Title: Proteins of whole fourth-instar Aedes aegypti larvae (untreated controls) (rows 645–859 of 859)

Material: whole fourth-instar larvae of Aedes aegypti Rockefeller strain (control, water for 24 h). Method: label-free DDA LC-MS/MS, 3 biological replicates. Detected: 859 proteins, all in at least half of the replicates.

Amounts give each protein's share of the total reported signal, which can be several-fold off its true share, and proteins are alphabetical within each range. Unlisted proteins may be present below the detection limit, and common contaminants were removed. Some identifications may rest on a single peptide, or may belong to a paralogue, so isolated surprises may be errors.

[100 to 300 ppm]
110673979 (Uncharacterized protein); 23687618 (Ribosomal protein L37); 23687804 (Uncharacterized protein); 5564922 (Putative prohibitins and stomatins of the pid superfamily protein); 5565549 (RNA helicase); 5565702 (Uncharacterized protein); 5565763 (Vitellogenin domain-containing protein); 5566251 (Dipeptidyl-peptidase); 5566596 (E1 ubiquitin-activating enzyme); 5566725 (UTP--glucose-1-phosphate uridylyltransferase); 5566780 (Aminopeptidase); 5566843 (60S ribosomal protein L35a); 5566888 (Tetratricopeptide repeat protein, putative); 5567160 (Programmed cell death protein 6); 5567310 (methenyltetrahydrofolate synthase domain-containing protein); 5568303 (DUF4780 domain-containing protein); 5568353 (Glutathione S-transferase (GSTD5)); 5569014 (Dynamin GTPase); 5569443 (SMB domain-containing protein); 5569762 (KASH domain-containing protein); 5570589 (Uncharacterized protein); 5571172 (Presequence protease, mitochondrial); 5571584 (Synaptotagmin, putative); 5572082 (Glutamine--fructose-6-phosphate transaminase (isomerizing)); 5572413 (Uncharacterized protein); 5572552 (26S protease (S4) regulatory subunit, putative).
5573963 (Protein-synthesizing GTPase); 5574747 (HMG box domain-containing protein); 5576648 (FAD dependent oxidoreductase domain-containing protein); AaeL_AAEL009604 (Receptor expression-enhancing protein); Q1HQI7 (Membrane glycoprotein LIG-1).

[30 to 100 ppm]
110674164 (Uncharacterized protein); 110675609 (Uncharacterized protein); 110675667 (Mitochondrial import receptor subunit TOM22 homolog); 110676235 (Nebulin repeat protein); 110676925 (Uncharacterized protein); 110676983 (DM5 domain-containing protein); 110677143 (Mediator of RNA polymerase II transcription subunit 15); 110679312 (Coiled-coil domain-containing protein); 110679365 (Eukaryotic translation initiation factor 4 gamma); 110679707 (CLIP domain-containing serine protease); 110679868 (Putative 52k active chromatin boundary protein); 23687450 (bifunctional glutamate/proline--tRNA ligase); 5563689 (Pacifastin domain-containing protein); 5563703 (Fasciclin, putative); 5563952 (AAEL004022-PA); 5563971 (CHK kinase-like domain-containing protein); 5564225 (Ribose-phosphate diphosphokinase); 5564323 (AMP dependent ligase); 5564363 (Uncharacterized protein); 5564627 (Thioredoxin domain-containing protein); 5564636 (Eukaryotic translation initiation factor 4C); 5564744 (Uncharacterized protein); 5565230 (Elongin-C); 5565330 (NAD(P)-binding domain-containing protein); 5565366 (Very long-chain specific acyl-CoA dehydrogenase, mitochondrial); 5565367 (Very long-chain specific acyl-CoA dehydrogenase, mitochondrial); 5565370 (Uncharacterized protein); 5565371 (Pupal cuticle protein, putative); 5565619 ((3R)-3-hydroxyacyl-CoA dehydrogenase); 5565718 (Heterogeneous nuclear ribonucleoprotein k).
5565741 (Inositol-1-monophosphatase); 5565778 (Uncharacterized protein); 5565783 (Peroxin-19); 5565878 (Ubiquitin-like protein NEDD8); 5565954 (Uncharacterized protein); 5566087 (Chaperone protein DNAj); 5566102 (Alkaline phosphatase); 5566370 (Dynein light chain roadblock); 5566474 (2-hydroxyacid dehydrogenase); 5567464 (Calcium channel flower); 5567583 (Translational activator gcn1); 5567722 (Transmembrane trafficking protein); 5567757 (Cyclic pyranopterin monophosphate synthase); 5567811 (Dally); 5567883 (Sulfotransferase domain-containing protein); 5568089 (Uncharacterized protein); 5568308 (N-terminal amino-acid N(alpha)-acetyltransferase NatA); 5568346 (Glutathione S-transferase (GSTD4)); 5568365 (Malic enzyme); 5568426 (Delta-1-pyrroline-5-carboxylate synthase); 5568428 (Dihydropteridine reductase); 5568453 (Putative igf-ii mrna-binding protein imp); 5568622 (Uncharacterized protein); 5568652 (Uncharacterized protein); 5568654 (Uncharacterized protein); 5568700 (Uncharacterized protein); 5569076 (RNA helicase); 5569166 (Nucleolar protein 10); 5569214 (Uncharacterized protein); 5569591 (NSFL1 cofactor p47).
5569608 (Uncharacterized protein); 5570039 (Single domain-containing protein); 5570070 (larval cuticle protein A3A); 5570094 (Uncharacterized protein); 5570204 (RRM domain-containing protein); 5570210 (Aminopeptidase); 5570418 (Transgelin); 5570554 (Peptidylprolyl isomerase); 5570559 (2-oxoisovalerate dehydrogenase subunit alpha); 5570649 (Cystathionine beta-synthase); 5570663 (EF-hand domain-containing protein); 5570678 (Uncharacterized protein); 5570686 (RNA helicase); 5570826 (Zinc carboxypeptidase); 5570895 (Transcription elongation factor); 5570923 (Dynamin-associated protein); 5571141 (Cytochrome P450); 5571204 (papilin isoform X1); 5571282 (Uncharacterized protein); 5571315 (Uncharacterized protein); 5571406 (Enoyl-coa hydratase/isomerase); 5571467 (Mitochondrial oxodicarboxylate carrier); 5571585 (Protein unc-45 homolog B); 5571586 (Fasciclin ii (fas ii)); 5571642 (Leucine aminopeptidase); 5571752 (Microtubule-associated protein Jupiter); 5571775 (apolipophorins); 5571788 (Angiotensin-converting enzyme); 5571886 (Eukaryotic translation initiation factor 5B); 5571976 (Coactosin-like protein).
5572265 (RNA helicase); 5572799 (Arp2/3 complex 34 kDa subunit); 5572853 (Uncharacterized protein); 5572910 (Leucine-rich immune protein (Long)); 5572925 (Isocitrate dehydrogenase); 5573460 (Endophilin-A); 5574262 (Uncharacterized protein); 5574331 (Mannose-6-phosphate isomerase); 5574388 (Adducin); 5574519 (Vacuolar protein sorting-associated protein 29); 5574929 (Eukaryotic translation initiation factor); 5575014 (ZU5 domain-containing protein); 5575375 (Serine Protease Inhibitor (serpin) likely cleavage at K/A); 5575450 (60S ribosomal protein L36); 5575495 (Uncharacterized protein); 5575573 (Ras suppressor protein 1, rsu1); 5575678 (Clip-Domain Serine Protease family C); 5575998 (Microtubule binding protein, putative); 5576119 (DNA replication licensing factor MCM5); 5576159 (Prolylcarboxypeptidase, putative); 5576266 (26S proteasome subunit S9); 5576344 (Uncharacterized protein); 5576349 (Phenylalanine--tRNA ligase); 5576373 (chitinase); 5576420 (Prefoldin, subunit, putative); 5576656 (CHK kinase-like domain-containing protein); 5576861 (Stathmin); 5576979 (Uncharacterized protein); 5577486 (Coatomer subunit delta); 5577489 (Tubulin alpha chain).
5577687 (Signal sequence receptor subunit delta); 5578008 (Signal recognition particle subunit SRP72); 5578133 (Uncharacterized protein); 5578269 (Farnesyl pyrophosphate synthase); 5578271 (Pyridoxal phosphate homeostasis protein); 5578293 (Clathrin heavy chain); 5578712 (Methylthioribose-1-phosphate isomerase); 5578794 (Uncharacterized protein); 5578827 (Uncharacterized protein); 5578943 (V-type proton ATPase subunit a); 5579064 (Uncharacterized protein); 5579122 (Ryanodine receptor 3, brain); 5579176 (Nucleoprotein TPR); 5579632 (SH3 domain-containing protein); 5579903 (Anterior fat body protein); 5580021 (Uncharacterized protein); 5580082 (Uncharacterized protein); A0A0N8ERZ1 (Putative talin); A0A0P6IYZ7 (Putative serine proteinase inhibitor); AaeL_AAEL003990 (AAEL003990-PA); AaeL_AAEL007799 (AAEL007799-PA); AaeL_AAEL008105 (Glutamate--cysteine ligase); AaeL_AAEL013823 (Calcium/calmodulin-dependent protein kinase); CYP9M6v2 (Cytochrome P450 monooxygenase CYP9M6v2); Q179C9 (NADH dehydrogenase [ubiquinone] 1 alpha subcomplex subunit 13).

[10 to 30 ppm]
110674166 (Signal peptidase complex catalytic subunit SEC11); 110677068 (Uncharacterized protein); 110680422 (Cytidine deaminase); 23687872 (Uncharacterized protein); 5563550 (CLIP domain-containing serine protease); 5563857 (Chilling-inducible protein, putative); 5564270 (Uncharacterized protein); 5564707 (Uncharacterized protein); 5565048 (Uncharacterized protein).
5565617 (Adipocyte plasma membrane-associated protein); 5566946 (Breakpoint cluster region protein (bcr)); 5567014 (Alpha-mannosidase); 5567067 (Fe2OG dioxygenase domain-containing protein); 5567396 (Uncharacterized protein); 5567463 (Ubiquitin-like-conjugating enzyme ATG3); 5567698 (Major facilitator superfamily (MFS) profile domain-containing protein); 5568051 (Uncharacterized protein); 5568502 (Ensconsin).
5570429 (Thioredoxin domain-containing protein); 5571057 (NADH dehydrogenase [ubiquinone] 1 alpha subcomplex assembly factor 3); 5571267 (Uncharacterized protein); 5572748 (Translocon-associated protein subunit beta); 5573336 (Alkylglycerone-phosphate synthase); 5573581 (Sulfide quinone reductase); 5574096 (Inosine phosphorylase); 5574289 (K Homology domain-containing protein); 5575778 (Oxidation resistance protein 1).
5576654 (CHK domain-containing protein); 5576935 (Sec16_C domain-containing protein); 5577697 (SMK-1 domain-containing protein); 5577944 (Alpha-amylase); 5578517 (ENTH domain-containing protein); 5578596 (F-actin-capping protein subunit alpha); 5578608 (Uncharacterized protein); 5579023 (tRNA (cytosine(34)-C(5))-methyltransferase); A0A0P6IVD6 (Putative titin).
A0A0P6J3X4 (Putative zinc finger ccch domain-containing protein); A0A6I8TSW4 (Uncharacterized protein).

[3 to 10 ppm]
AaeL_AAEL006731 (AAEL006731-PA).